Arabidopsis thaliana seeds 6 hours after imbibition compared with dry seeds

Col-0 seeds of Arabidopsis thaliana were compared dry and 6 hours after imbibition in water. At this stage the seed has taken up water and is restarting metabolism and translation. Little new protein has yet had time to accumulate. Total protein from whole seeds was measured by label-free LC-MS.

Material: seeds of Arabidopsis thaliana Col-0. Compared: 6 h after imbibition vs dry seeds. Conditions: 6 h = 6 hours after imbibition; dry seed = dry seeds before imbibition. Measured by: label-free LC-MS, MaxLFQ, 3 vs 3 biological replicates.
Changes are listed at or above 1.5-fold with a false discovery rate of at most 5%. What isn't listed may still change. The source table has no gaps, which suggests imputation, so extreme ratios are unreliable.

Of 1444 proteins compared, 3 were higher and 5 lower in “6 h” than in “dry seed”.

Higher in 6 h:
Glutathione S-transferase Z1 (AT2G02390); 4.2-fold, 3/3 agree
V-type proton ATPase catalytic subunit A (VHA-A); 2.6-fold, 3/3 agree
AT5G07190 protein (ATS3); 1.5-fold, 3/3 agree

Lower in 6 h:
Histone deacetylase HDT2 (HDT2); 19-fold, 3/3 agree
Nucleolin 1 (NUCL1); 8.3-fold, 3/3 agree
At5g54760 (MBG8.2); 5.5-fold, 3/3 agree
Beta-galactosidase 6 (BGAL6); 2.6-fold, 3/3 agree
Large ribosomal subunit protein uL6z/uL6y (RPL9B); 1.7-fold, 3/3 agree

Very few proteins differ this early, which fits the slow build-up of newly made protein after imbibition. Some of the larger folds may involve proteins close to the detection limit.